## MSMEG_1514 (Luciferase-like domain-containing protein), Mycolicibacterium smegmatis

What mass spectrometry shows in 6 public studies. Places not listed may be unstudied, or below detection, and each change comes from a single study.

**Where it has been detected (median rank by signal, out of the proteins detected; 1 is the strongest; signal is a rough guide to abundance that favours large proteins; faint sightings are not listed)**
  cultured cells [no. 1100 of 3200 (6 studies, 170 to 2100)]

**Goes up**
  Mycolicibacterium smegmatis mc2155 wild-type cultures | zinc-limited vs zinc-replete medium | 24-fold (n=3)

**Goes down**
  Mycolicibacterium smegmatis mc2155 altRP operon deletion mutant cultures vs Mycolicibacterium smegmatis mc2155 wild-type cultures | ΔaltRP mutant vs wild type, both zinc-limited | 2.2-fold (n=3)